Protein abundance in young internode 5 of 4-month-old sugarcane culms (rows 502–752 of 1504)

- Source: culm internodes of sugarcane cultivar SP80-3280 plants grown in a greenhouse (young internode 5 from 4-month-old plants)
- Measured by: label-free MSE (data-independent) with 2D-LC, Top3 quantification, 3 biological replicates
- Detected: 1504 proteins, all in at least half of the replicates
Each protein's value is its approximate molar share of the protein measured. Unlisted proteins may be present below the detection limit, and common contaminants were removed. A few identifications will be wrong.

- SCCCRT1004C10 – protein transport protein sec31a like | 460 ppm
- SCCCRZ1004B05 – topless related protein 1 like | 460 ppm
- SCCCLR1072A12 – malate dehydrogenase | 450 ppm
- SCCCLB1003B08 – 5 enolpyruvylshikimate 3 phosphate partial | 450 ppm
- SCEQLB1067D01 – dtdp 4 dehydrorhamnose reductase | 450 ppm
- SCVPLR2012H02 – rna binding protein 45 | 450 ppm
- SCJLLR1033H09 – acyl protein thioesterase 2 | 450 ppm
- SCJLRZ1021C03 – ubiquitin isopeptidase t ubiquitin specific protease 5 | 450 ppm
- SCEQLR1007C02 – adapter related protein complex 1 beta 1 expressed | 450 ppm
- SCCCLR2001A06 – auxin induced protein pcnt115 | 450 ppm
- SCCCCL3001B07.b – pyrophosphate dependent phosphofructokinase alpha subunit | 440 ppm
- SCVPLR2027B06 – ubiquitin associated ts n domain containing | 440 ppm
- SCCCRZ2C04G04 – vacuolar atp synthase subunit c | 440 ppm
- SCJLAM1062A05 – gp protein | 440 ppm, detected in 2 of 3
- SCMCLR1123A09 – alpha soluble nsf attachment protein | 440 ppm
- SCEQLR1093F09 – glycosyl hydrolase family 3 n terminal domain containing expressed | 440 ppm
- SCACLR2022B01 – acetyl cytosolic 1 | 440 ppm
- SCCCFL5003G04 – thioredoxin like protein 1 | 440 ppm
- SCSBSB1052D07 – glyceraldehyde 3 phosphate dehydrogenase | 440 ppm
- SCCCLR1065G03 – 26s protease regulatory subunit 7 | 440 ppm
- SCEPRZ1011A02 – cinnamyl alcohol dehydrogenase | 440 ppm
- SCCCLR1024D10 – 40s ribosomal protein s13 | 430 ppm
- SCEQLR1007G01 – 3 n debenzoyl 2 deoxytaxol n benzoyltransferase | 430 ppm
- SCCCLR1C01H02 – peptidyl prolyl cis trans isomerase | 430 ppm
- SCCCLR1065E04 – pyruvate dehydrogenase e1 component subunit beta | 430 ppm
- SCRUFL1119D04.b – nadp dependent oxidoreductase p2 | 430 ppm
- SCCCLR1C04G09 – nadp specific isocitrate dehydrogenase | 430 ppm
- SCCCFL3002G06 – hsp20 alpha crystallin family protein | 430 ppm, detected in 2 of 3
- SCCCLR1070H07 – nadh dehydrogenase | 430 ppm
- SCCCRZ1002B05 – coatomer subunit delta | 430 ppm, detected in 2 of 3
- SCCCCL4012D10 – polypyrimidine tract binding protein homolog 3 like | 430 ppm
- SCCCRZ1003D05 – hypothetical protein SORBIDRAFT 06g014260 Sorghum bicolor | 430 ppm, detected in 2 of 3
- SCCCCL4014B10 – presequence protease chloroplastic mitochondrial like isoform 1 | 430 ppm
- SCCCLR1001A04 – hypothetical protein OsI 36737 Oryza sativa Indica Group | 430 ppm
- SCVPLR1028C12 – 60s ribosomal protein l7a | 430 ppm
- SCJLAM1062E12 – kinase like protein splice variant 1 | 430 ppm, detected in 2 of 3
- SCCCRZ1C01A06 – cop9 signalosome complex subunit 7 | 430 ppm
- SCVPRZ2042H07 – lactate dehydrogenase | 430 ppm
- SCEPLB1041G09 – proteasome subunit alpha type 1 | 430 ppm
- SCCCCL4012B03 – xaa pro aminopeptidase 1 | 430 ppm
- SCSGLR1045A03 – shikimate dehydrogenase1 | 430 ppm
- SCVPAM1055G01 – phosphoglycerate dehydrogenase | 420 ppm
- SCCCLR1C02B03 – beta 5 subunit of 20s proteasome | 420 ppm
- SCQGLR1062G12 – ac026815 7 rna binding protein | 420 ppm
- SCVPLR2005E09 – 40s ribosomal protein s7 | 420 ppm
- SCBGLR1023A04 – blue copper binding | 420 ppm
- SCCCRZ1002G06 – ras related protein rab11c | 420 ppm
- SCCCLR1065F10 – ubiquitin conjugating enzyme spm2 | 410 ppm
- SCMCAM1101A10 – karyopherin beta 3 variant | 410 ppm
- SCVPRZ2042B04 – protease candidate1 | 410 ppm
- SCEQRT1025E05 – apx2 cytosolic ascorbate peroxidase | 410 ppm
- SCBGST3105H08 – regulator of ribonuclease activity a | 410 ppm
- SCBFLR1039B12 – actin expressed | 410 ppm, detected in 2 of 3
- SCEPFL4179C08 – nucleosome chromatin assembly factor group c | 410 ppm
- SCCCCL3004B08.b – peptide methionine sulfoxide reductase msrb | 410 ppm
- SCCCLR1022D04 – mdhg orysj ame full malate glyoxysomal flags precursor | 410 ppm
- SCUTLR1037D04 – methyl binding domain106 | 400 ppm
- SCAGLR2026C06 – 4 methyl 5 b hydroxyethyl thiazol monophosphate biosynthesis enzyme | 400 ppm
- SCEZLB1014F09 – dihydrolipoyl dehydrogenase mitochondrial like | 400 ppm
- SCEPLB1043H10 – rrna 2 o methyltransferase fibrillarin 1 like | 400 ppm
- SCACLR2014D04 – nadh ubiquinone oxidoreductase b14 subunit | 400 ppm
- SCUTAM2089E05 – amyb maize ame full beta amylase ame full alpha d glucan maltohydrolase | 400 ppm
- SCQSLR1090G03 – aspartate aminotransferase | 400 ppm
- SCBGFL4048C01 – co chaperone protein sba1 | 400 ppm, detected in 2 of 3
- SCVPLR1028G12 – pdi like protein | 400 ppm
- SCJLLR1054H06 – pur alpha 1 | 400 ppm
- SCSGST3118A01.b – caffeic acid 3 o methyltransferase | 400 ppm, detected in 2 of 3
- SCEPLB1041E10 – dehydration responsive family | 400 ppm, detected in 2 of 3
- SCVPRZ2043A12 – usp family protein | 400 ppm
- SCCCLR1072D09 – coatomer subunit epsilon | 400 ppm
- SCEQLR1091D05 – 60s ribosomal protein l5 1 | 390 ppm
- SCCCLR2001F05 – delta 1 pyrroline 5 carboxylate synthetase | 390 ppm
- SCCCCL4004A04 – ras related protein rab 2 a | 390 ppm
- SCCCCL3080E05 – 40s ribosomal protein s4 | 390 ppm
- SCCCRZ1003B04 – rna binding protein nova 1 | 390 ppm
- SCJLRT1014F08 – progesterone 5 beta | 390 ppm
- SCAGLR1021F12 – argininosuccinate synthase | 390 ppm
- SCCCCL4005D12 – 26s proteasome regulatory subunit | 390 ppm
- SCCCLR1079E05 – poly binding protein | 390 ppm
- SCJLRZ1027G11 – in2 1 protein | 380 ppm
- SCCCLR1048G02 – leucyl trna synthetase | 380 ppm
- SCCCLR1C02F03 – 60s ribosomal protein l23 | 380 ppm, detected in 2 of 3
- SCCCRZ1002A01 – vhs and gat domain protein | 380 ppm
- SCCCRZ1004H10 – protein sey1 | 380 ppm
- SCCCCL3001G01.b – cell division cycle protein expressed | 380 ppm, detected in 2 of 3
- SCCCLR1076C03 – ketol acid chloroplastic like | 380 ppm
- SCMCRT2088G02 – hypothetical protein SORBIDRAFT 03g043560 Sorghum bicolor | 380 ppm
- SCEPRZ1010D03 – outer plastidial membrane protein porin | 380 ppm, detected in 2 of 3
- SCCCLR2002A05 – 40s ribosomal protein s16 | 380 ppm
- SCCCCL4011D01 – phospho 2 dehydro 3 deoxyheptonate aldolase 1 | 380 ppm
- SCSGST1069F09 – gibberellin receptor gid1l2 | 370 ppm
- SCUTLR2030B03 – hypothetical protein SORBIDRAFT 01g011040 Sorghum bicolor | 370 ppm
- SCQGLR1019D06 – legumin like protein | 370 ppm
- SCCCCL3001G05.b – dihydroxy acid dehydratase | 370 ppm
- SCCCCL3140B12 – 60s ribosomal protein l4 | 370 ppm
- SCJFRT2059C12 – hypothetical protein SORBIDRAFT 06g029020 Sorghum bicolor | 370 ppm
- SCRULB1059D03 – hypothetical protein SORBIDRAFT 01g008610 Sorghum bicolor | 370 ppm, detected in 2 of 3
- SCRLFL4025B10 – villin expressed | 370 ppm
- SCCCCL3002D03.b – succinate semialdehyde dehydrogenase | 370 ppm
- SCEPLB1044F03 – vacuolar atp synthase subunit d 1 | 360 ppm
- SCCCLR2004E06 – 60s ribosomal protein l2 | 360 ppm
- SCBFLR1026E05 – vata maize ame full v type proton atpase catalytic subunit a short v atpase subunit a ame full v a | 360 ppm
- SCACST3159E08 – ferredoxin nitrite reductase | 360 ppm
- SCAGLR2026H05 – proteasome subunit alpha type 5 | 360 ppm, detected in 2 of 3
- SCAGLR1021C06 – 40s ribosomal protein s11 | 360 ppm
- SCEZRZ1015F05 – 26s proteasome regulatory subunit s2 | 360 ppm
- SCVPLR2019B03 – polygalacturonase inhibitor 1 precursor | 360 ppm
- SCJFLR1073D03 – gsa orysj ame full glutamate 1 semialdehyde chloroplastic short gsa ame full glutamate 1 semiald | 360 ppm
- SCCCLR1065E09 – 3 dehydroquinate synthase | 360 ppm
- SCCCLR1024C11 – stromal 70 kda heat shock related protein | 360 ppm
- SCEZLB1007G07 – elicitor inducible protein eig j7 | 360 ppm, detected in 2 of 3
- SCCCLR1C02F07 – inositol 3 phosphate synthase | 360 ppm
- SCACLR1057H07 – magnesium chelatase subunit chli | 360 ppm
- SCJFRT1009F06 – ef hand family expressed | 350 ppm
- SCRFLB1053B01 – ankyrin repeat domain protein expressed | 350 ppm
- SCSGAD1009E08.b – atp synthase delta chain | 350 ppm
- SCJFRT1005C11 – leucoanthocyanidin dioxygenase | 350 ppm
- SCQGLR1019B02 – ferredoxin sulfite reductase precursor | 350 ppm
- SCCCLR1C03E08 – grx s17 glutaredoxin subgroup ii | 350 ppm
- SCSFLR2009H09 – cytosolic chaperonin delta subunit | 350 ppm
- SCQSLR1089E02 – hypothetical protein SORBIDRAFT 04g001720 Sorghum bicolor | 350 ppm
- SCCCLB1001H03 – unknown Zea mays | 350 ppm
- SCRFLB1053B09 – cytosolic 6 phosphogluconate dehydrogenase | 350 ppm
- SCEPLR1030F01 – nucleosome chromatin assembly factor group a | 350 ppm
- SCCCLR1065C05 – endochitinase a2 precursor | 350 ppm
- SCCCCL3002A02.b – chloride intracellular channel 6 | 350 ppm
- SCJLLR1054C12 – 40s ribosomal protein s24 | 350 ppm, detected in 2 of 3
- SCEPLB1041F10 – iq calmodulin binding motif family protein | 350 ppm
- SCVPLR2019H10 – proteasome subunit alpha type 3 | 350 ppm
- SCCCCL3120A08.b – nadp dependent d sorbitol 6 phosphate dehydrogenase | 350 ppm
- SCEZRZ1016E12 – atp citrate expressed | 350 ppm, detected in 2 of 3
- SCSBSB1096D03 – alfc orysj ame full fructose bisphosphate chloroplastic short aldp flags precursor | 350 ppm
- SCCCRZ1004H06 – glutaredoxin subgroup i | 350 ppm, detected in 2 of 3
- SCEQRT2099G01 – probable l ascorbate peroxidase chloroplastic like isoform 1 | 340 ppm
- SCCCLR1C05F08 – fumarate hydratase chloroplastic like | 340 ppm
- SCJFRZ1005C03 – 3 n debenzoyl 2 deoxytaxol n benzoyltransferase | 340 ppm
- SCCCLR1C03A12 – heat shock factor binding protein 1 | 340 ppm
- SCCCLR2001H07 – chaperonin 21 precursor | 340 ppm
- SCRFLR1012C07 – 60s ribosomal protein | 340 ppm
- SCRFLB1054D10 – hsp20 alpha crystallin family protein | 340 ppm
- SCQGLR1085B04 – pp2ac 2 phosphatase 2a isoform 2 belonging to family 2 | 340 ppm
- SCCCCL3140F07 – plasminogen activator inhibitor 1 rna binding protein | 340 ppm
- SCCCLR1072H03 – cell death related protein | 340 ppm
- SCQGLB1039E05 – er6 protein | 340 ppm, detected in 2 of 3
- SCVPLB1015D02 – villin expressed | 340 ppm
- SCBGLR1120D07 – t complex protein 1 subunit alpha | 340 ppm
- SCCCRZ1002H09 – nitrilase associated protein | 340 ppm
- SCJFRZ1006E04 – mp701 orysj ame full microtubule associated protein 70 1 short 70 1 ame full 70 kda microtubule a | 330 ppm, detected in 2 of 3
- SCJFLR1035D01 – hypothetical protein SORBIDRAFT 02g035830 Sorghum bicolor | 330 ppm
- SCCCCL4015D05 – protein transport protein sec31a like | 330 ppm
- SCCCRT1004F06 – aminotransferase y4ub | 330 ppm
- SCACLR2022D05 – transaldolase 2 | 330 ppm
- SCCCST3006A04 – soluble acid invertase | 330 ppm
- SCJFRT2057F01 – subtilisin like proteinase | 330 ppm
- SCCCRZ1004F05 – uncharacterized protein LOC100272834 Zea mays | 330 ppm
- SCCCLR1024A12 – serine carboxypeptidase precursor | 330 ppm
- SCEZLB1008D04 – dynamin related protein 1c | 330 ppm
- SCMCRT2107G02 – aspartate semialdehyde dehydrogenase | 330 ppm
- SCCCLB1024B11 – diaminopimelate decarboxylase | 330 ppm
- SCCCLR1068D10 – endoplasmin precursor | 330 ppm
- SCCCLR1069A12 – 60s ribosomal protein l9 | 330 ppm
- SCJFLR1013D11 – remorin like isoform 1 | 330 ppm
- SCJLLR1011H09 – 3 deoxy d arabino heptulosonate 7 phosphate synthase | 330 ppm
- SCVPRZ2036H04 – farnesyl pyrophosphate synthetase | 320 ppm
- SCCCCL4011G06 – eukaryotic peptide chain release factor subunit 1 3 erf1 3 | 320 ppm
- SCCCCL4007B04 – Os04g0129900 Oryza sativa Japonica Group | 320 ppm
- SCQSLR1061E07 – glucose 6 phosphate isomerase | 320 ppm
- SCCCLR1001B11 – pyridoxin biosynthesis protein er1 | 320 ppm
- SCEPRZ1008G07 – hypothetical protein SORBIDRAFT 04g007950 Sorghum bicolor | 320 ppm
- SCCCLR1C05G02 – 3 ketoacyl thiolase peroxisomal precursor | 320 ppm
- SCQSRT2033A11 – ras gtpase activating protein binding protein 1 like | 320 ppm
- SCAGLB1070D03 – protein disulfide isomerase | 320 ppm
- SCRLSB1044F02 – ribose 5 phosphate isomerase | 320 ppm
- SCCCCL4014G02 – uridine monophosphate synthase | 320 ppm
- SCCCCL3001C03 – citrate synthase mitochondrial expressed | 320 ppm
- SCCCRZ2C01E11 – ill1 orysj ame full iaa amino acid hydrolase ilr1 like 1 flags precursor | 310 ppm
- SCJLRZ1024A04 – af465643 1 lipoxygenase | 310 ppm
- SCCCLR2002G03 – inorganic pyrophosphatase | 310 ppm
- SCCCCL5002B01 – argininosuccinate lyase | 310 ppm
- SCCCRT2002B03 – 40s ribosomal protein s14 | 310 ppm
- SCCCLR1048A09 – 60s ribosomal protein l5 1 | 310 ppm
- SCCCRZ1004G02 – acetylornithine deacetylase | 310 ppm
- SCCCCL3005C07.b – PREDICTED uncharacterized protein LOC100836836 Brachypodium distachyon | 310 ppm
- SCCCRZ2001D03 – cysp2 maize ame full cysteine proteinase 2 flags precursor | 310 ppm
- SCCCLR2C02E06 – 40s ribosomal protein s26 | 310 ppm
- SCCCLR1001H04 – ubiquinol cytochrome c reductase complex 14 kda protein | 310 ppm
- SCCCLR1C05B06 – eukaryotic translation initiation factor 3 subunit 3 | 310 ppm
- SCCCLR1048A11 – nadh ubiquinone oxidoreductase 20 kda subunit | 310 ppm
- SCAGLR2033A03 – suppressor of g2 allele of skp1 | 310 ppm
- SCEQLR1029D06 – nadp dependent oxidoreductase p1 | 300 ppm
- SCCCCL2001B02.b – glyceraldehyde 3 phosphate cytosolic | 300 ppm
- SCMCLR1053H06 – lysyl trna synthetase | 300 ppm
- SCEQRT1026G06 – phosphoglucomutase chloroplast | 300 ppm
- SCEZLB1014D11 – ubiquitin thioesterase otu1 | 300 ppm
- SCBFRT1068C11 – hypothetical protein SORBIDRAFT 02g023480 Sorghum bicolor | 300 ppm
- SCSBHR1051G02 – photosystem i reaction center subunit ii | 300 ppm
- SCCCCL4015G12 – coatomer subunit zeta 1 | 300 ppm
- SCSGFL1078A06.b – endoplasmin precursor | 300 ppm
- SCCCLB1025H11 – protein transporter | 300 ppm
- SCBFRZ2017C11 – per1 maize ame full peroxidase 1 ame full plasma membrane bound peroxidase 1 short pmpox1 flags p | 300 ppm
- SCCCCL4005G09 – hypothetical protein SORBIDRAFT 02g035390 Sorghum bicolor | 300 ppm
- SCJFSB1014F03.b – chlorophyll a b binding protein cp24 | 300 ppm
- SCEZLB1009D02 – u2 small nuclear ribonucleoprotein a | 300 ppm
- SCCCST1004B07 – subtilisin like protease precursor | 300 ppm
- SCVPCL6041E09 – leukotriene a 4 hydrolase | 300 ppm
- SCJLST1022F12 – n ethylmaleimide sensitive fusion protein | 300 ppm
- SCJLLR1011H04 – calcium dependent protein kinase 11 | 300 ppm
- SCCCLR2002C01 – 40s ribosomal protein s9 | 300 ppm
- SCSBFL5014H12 – lipoxygenase 2 | 290 ppm
- SCCCLR1066A08 – rh2 protein | 290 ppm
- SCJLLR1101E05 – cell death associated protein | 290 ppm
- SCCCCL5004G07 – glycoside family 28 precursor | 290 ppm
- SCQSRT2031F03 – monodehydroascorbate reductase | 290 ppm
- SCSGFL1081H08 – succinyl ligase alpha chain 2 | 290 ppm, detected in 2 of 3
- SCCCCL3080B05 – 26s protease regulatory subunit 6a | 290 ppm
- SCAGLR2018D03 – aminotransferase y4ub | 290 ppm
- SCRLSB1041B09 – nadp dependent oxidoreductase p2 | 290 ppm
- SCACSB1036B05 – ectonucleotide pyrophosphatase phosphodiesterase 1 | 290 ppm
- SCCCLR1072D06 – cysteine synthase1 | 290 ppm
- SCCCRZ1002E01 – alanine aminotransferase 2 | 290 ppm
- SCCCLR1024F05 – adp ribosylation factor like protein 8b | 290 ppm
- SCCCLR1067D05 – outer mitochondrial membrane protein porin | 290 ppm
- SCCCLR1072A03 – atp synthase delta chain | 290 ppm
- SCEZLR1031H11 – spliceosomal protein | 290 ppm
- SCCCCL4001C01 – glycine rich rna binding protein 2 | 290 ppm, detected in 2 of 3
- SCEPRZ1010F04 – hypothetical protein SORBIDRAFT 04g020120 Sorghum bicolor | 290 ppm
- SCUTLR1058B04 – dihydrolipoyllysine residue succinyltransferase component of 2 oxoglutarate dehydrogenase complex | 290 ppm
- SCEPFL4178F08 – clh1 orysj ame full clathrin heavy chain 1 | 290 ppm
- SCCCRZ2C01F01 – glutathione peroxidase | 280 ppm, detected in 2 of 3
- SCCCLR1C10C03 – eukaryotic translation initiation factor 3 subunit 1 35kda | 280 ppm
- SCEZLB1009E05 – proteasome alpha subunit | 280 ppm
- SCCCRZ2004B10 – 3 isopropylmalate dehydrogenase | 280 ppm
- SCSGRT2062D09 – vesicle associated membrane protein 725 | 280 ppm
- SCEZLB1007G10 – serine carboxypeptidase precursor | 280 ppm
- SCEQLB1065E01 – nuclear migration protein nudc | 280 ppm
- SCCCCL3002G03.b – eukaryotic translation initiation factor 3 subunit 6 | 280 ppm
- SCUTLR2030G02 – endo beta glucanase cel1 | 280 ppm
- SCSGAD1142C08.b – lipoamide dehydrogenase | 280 ppm, detected in 2 of 3
- SCBFLR1026B05 – transaminase transferring nitrogenous groups | 280 ppm
- SCEQLR1029E05 – probable cinnamyl alcohol dehydrogenase 8c like | 280 ppm
- SCBFRZ2017A10 – serine carboxypeptidase like precursor | 280 ppm
- SCCCLR1048B04 – c2 domain containing | 280 ppm
- SCJFRZ2032H05 – tubulin specific chaperone a | 280 ppm
- SCCCCL4009G05 – adp ribosylation factor 3 | 270 ppm
- SCCCRZ1004B07 – dihydrolipoyl dehydrogenase like | 270 ppm
- SCJFRZ2011A01 – methionyl trna synthetase like protein | 270 ppm
- SCVPLR1049C03 – methylmalonate semi aldehyde dehydrogenase | 270 ppm
- SCBGLR1003E06 – eukaryotic initiation factor 5c cg2922 isoform f | 270 ppm
- SCJFRZ2029D10 – pyruvate cytosolic isozyme | 270 ppm
- SCJFRZ1005F06 – dimethyl 8 ribityllumazine synthase | 270 ppm
- SCCCLB1C04H06 – dihydrolipoyllysine residue acetyltransferase component of pyruvatedehydrogenase complex | 270 ppm, detected in 2 of 3